== PE 18:0_20:1 ==

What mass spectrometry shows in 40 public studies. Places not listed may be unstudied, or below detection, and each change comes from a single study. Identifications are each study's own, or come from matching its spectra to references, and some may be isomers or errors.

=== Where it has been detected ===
* liver (Mus musculus) [5 studies]
* MIA PaCa-2 cells (Homo sapiens) [3 studies]
* heart (Mus musculus) [3 studies]
* A549 cells (Homo sapiens) [2 studies]
* left ventricle (Homo sapiens) [2 studies]
* PANC-1 cells (Homo sapiens) [2 studies]
* Hep3B cells (Homo sapiens) [2 studies]
* bone marrow-derived macrophages (Mus musculus) [2 studies]
* basal ganglia (Mus musculus) [2 studies]
* cerebellum (Mus musculus) [2 studies]
* cerebral cortex (Mus musculus) [2 studies]
* hippocampus (Mus musculus) [2 studies]
* hypothalamus (Mus musculus) [2 studies]
* medulla (Mus musculus) [2 studies]
* midbrain (Mus musculus) [2 studies]
* olfactory bulb (Mus musculus) [2 studies]
* pons (Mus musculus) [2 studies]
* thalamus (Mus musculus) [2 studies]
* 17CM98 cells (Canis lupus familiaris) [1 study]
* Abram cells (Canis lupus familiaris) [1 study]
* Angus cells (Canis lupus familiaris) [1 study]
* Bliley cells (Canis lupus familiaris) [1 study]
* C2 cells (Canis lupus familiaris) [1 study]
* CML10C2 cells (Canis lupus familiaris) [1 study]
* CML6M cells (Canis lupus familiaris) [1 study]
* CMT12 cells (Canis lupus familiaris) [1 study]
* CMT27 cells (Canis lupus familiaris) [1 study]
* CTAC cells (Canis lupus familiaris) [1 study]
* Cindy-HSA cells (Canis lupus familiaris) [1 study]
* D17 cells (Canis lupus familiaris) [1 study]
* DH82 cells (Canis lupus familiaris) [1 study]
* Den-HSA cells (Canis lupus familiaris) [1 study]
* Gracie cells (Canis lupus familiaris) [1 study]
* HMPOS cells (Canis lupus familiaris) [1 study]
* Jones cells (Canis lupus familiaris) [1 study]
* Kinsey cells (Canis lupus familiaris) [1 study]
* McKinley cells (Canis lupus familiaris) [1 study]
* Moresco cells (Canis lupus familiaris) [1 study]
* Nike cells (Canis lupus familiaris) [1 study]
* OS24 cells (Canis lupus familiaris) [1 study]
* OSA8 cells (Canis lupus familiaris) [1 study]
* PARKS cells (Canis lupus familiaris) [1 study]
* SB cells (Canis lupus familiaris) [1 study]
* STSA-1 cells (Canis lupus familiaris) [1 study]
* Tyler1 cells (Canis lupus familiaris) [1 study]
* Tyler2 cells (Canis lupus familiaris) [1 study]
* Yamane cells (Canis lupus familiaris) [1 study]
* whole body (Haemonchus contortus) [1 study]
* iPSC-derived cardiomyocytes (Homo sapiens) [1 study]
* tongue (Homo sapiens) [1 study]
* subcutaneous adipose tissue (Homo sapiens) [1 study]
* visceral adipose tissue (Homo sapiens) [1 study]
* A375 cells (Homo sapiens) [1 study]
* A549 cells (Homo sapiens with Rickettsia parkeri) [1 study]
* aortic valve (Homo sapiens) [1 study]
* MCF-7 cells (Homo sapiens) [1 study]
* T-47D cells (Homo sapiens) [1 study]
* blood (Homo sapiens) [1 study]
* RCC4 cells (Homo sapiens) [1 study]
* dorsolateral prefrontal cortex (Homo sapiens) [1 study]
* glioblastoma stem cells (Homo sapiens) [1 study]
* brain (Mesocricetus auratus) [1 study]
* adrenal gland (Mus musculus) [1 study]
* brain (Mus musculus) [1 study]
* brown adipose tissue (Mus musculus) [1 study]
* eye (Mus musculus) [1 study]
* kidney (Mus musculus) [1 study]
* skeletal muscle (Mus musculus) [1 study]
* small intestine (Mus musculus) [1 study]
* testis (Mus musculus) [1 study]
* retina (Mus musculus) [1 study]
* embryonic fibroblasts (Mus musculus) [1 study]
* lung airways (Mus musculus) [1 study]
* liver tumor (Mus musculus) [1 study]
* white adipose tissue (Myotis lucifugus) [1 study]

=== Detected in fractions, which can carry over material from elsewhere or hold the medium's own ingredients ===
* heart, mitochondria (Mus musculus) [1 study]
* skeletal muscle, mitochondria (Mus musculus) [1 study]

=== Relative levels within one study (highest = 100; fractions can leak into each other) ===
* Mus musculus: medulla 100, pons 83, cerebellum 58, thalamus 55, down to olfactory bulb 12
* Mus musculus: medulla 100, pons 86, cerebellum 82, thalamus 73, down to olfactory bulb 33

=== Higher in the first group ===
* TLR2 ligand (48 h) vs untreated — bone marrow-derived macrophages from male C57BL/6J mice — 1.6x (n=4)
* TLR3 ligand (48 h) vs untreated — bone marrow-derived macrophages from male C57BL/6J mice — 1.8x (n=4)
* TLR4 ligand (48 h) vs untreated — bone marrow-derived macrophages from male C57BL/6J mice — 1.9x (n=4)
* TLR7 ligand (48 h) vs untreated — bone marrow-derived macrophages from male C57BL/6J mice — 1.9x (n=4)
* TLR9 ligand (48 h) vs untreated — bone marrow-derived macrophages from male C57BL/6J mice — 1.8x (n=4)
* TLR3 ligand (24 h) vs untreated — bone marrow-derived macrophages differentiated in culture from C57BL/6J mice — 1.6x (n=4)
* TLR4 ligand (24 h) vs untreated — bone marrow-derived macrophages differentiated in culture from C57BL/6J mice — 1.7x (n=4)
* TLR2 ligand (48 h) vs untreated — bone marrow-derived macrophages differentiated in culture from C57BL/6J mice — 1.6x (n=4)
* TLR4 ligand (48 h) vs untreated — bone marrow-derived macrophages differentiated in culture from C57BL/6J mice — 2.2x (n=4); this study has 2 more such comparisons
* TLR3 ligand (48 h) vs untreated, wild type — bone marrow-derived macrophages from C57BL/6J mice — 1.7x (n=3)
* TLR4 ligand (48 h) vs untreated, wild type — bone marrow-derived macrophages from C57BL/6J mice — 1.7x (n=4)
* TLR3 ligand (48 h) vs untreated, TRIF knockout — bone marrow-derived macrophages from C57BL/6J mice — 1.6x (n=4)
* TLR4 ligand vs untreated — bone marrow-derived macrophages from C57BL/6J mice, wild-type — 1.5x (n=4)
* TLR4 ligand plus interferon-gamma vs untreated — bone marrow-derived macrophages from C57BL/6J mice, wild-type — 1.6x (n=4)
* CMPD1 (25 µM, 14 days) persister cells vs untreated parent cells — human RKI1 patient-derived glioblastoma stem cells — 2.5x (n=3)
* outer layer of 3D spheroid vs 2D monolayer — human HCT 116 colon carcinoma cells — 2.7x (n=4)
* oleic acid (24 h) vs basal medium, in PNPLA3(I148M) cells — human Hep3B cells expressing PNPLA3(I148M) — 2x (n=12)
* palbociclib (200 nM, 7 days) vs DMSO — human MCF-7 breast cancer cells — 1.5x (n=4)

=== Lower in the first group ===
* giredestrant (7 days) vs DMSO — human MCF-7 breast cancer cells — 1.5x (n=4)
* giredestrant (14 days) vs DMSO — human MCF-7 breast cancer cells — 2x (n=4)
* giredestrant (1 nM, 7 days) vs DMSO — human T-47D breast cancer cells — 2x (n=4)
* giredestrant plus palbociclib (7 days) vs DMSO — human T-47D breast cancer cells — 2.7x (n=4)

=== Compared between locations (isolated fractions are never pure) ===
* cerebellum vs cerebral cortex, both 16 weeks old — Mus musculus — 2.2x higher (n=16)
* cerebellum vs cerebral cortex — brain regions of 92-week-old wild-type C57BL/6N mice — 2.2x higher (n=16)
* olfactory bulb vs cerebral cortex — brain regions of 92-week-old wild-type C57BL/6N mice — 1.5x lower (n=15)